# atpE – ATP synthase epsilon chain, chloroplastic in Oryza sativa

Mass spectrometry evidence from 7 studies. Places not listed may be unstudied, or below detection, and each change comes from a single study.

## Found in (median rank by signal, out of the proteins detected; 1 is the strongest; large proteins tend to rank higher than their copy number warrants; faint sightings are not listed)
seedling  rank 260 of 4200 (1 study)
leaf (Oryza sativa with Schizotetranychus oryzae)  rank 99 of 510 (1 study)
leaf  rank 360 of 6200 (5 studies, 59 to 2200)
shoot (Oryza sativa with Rhizoctonia solani)  rank 1100 of 4300 (1 study)
shoot  rank 1200 of 4300 (1 study)